== dysf, Dysferlin in Danio rerio ==

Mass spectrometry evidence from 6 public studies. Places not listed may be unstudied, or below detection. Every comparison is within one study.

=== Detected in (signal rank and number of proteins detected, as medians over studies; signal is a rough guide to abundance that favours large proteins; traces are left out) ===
ventricle  no. 920 of 5000 (1 study)
endothelial cells  no. 830 of 2000 (1 study)
atrium  no. 1500 of 5300 (1 study)
larval trunk  no. 3100 of 5700 (1 study)
liver  no. 3600 of 5200 (1 study)
PAC2 cells  no. 4300 of 6400 (1 study)
embryo  no. 4800 of 7700 (1 study)

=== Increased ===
day 14 (stationary phase) vs day 8 (exponential phase), in zebrafish PAC2 embryonic cell line cultured cells: 1.8x (n=4)
day 28 (late stationary phase) vs day 4 (early exponential phase), in zebrafish PAC2 embryonic cell line cultured cells: 1.7x (n=3)
day 18 (early stationary phase) vs day 7 (mid-exponential phase), in zebrafish PAC2 embryonic cell line cultured cells: 1.8x (n=3)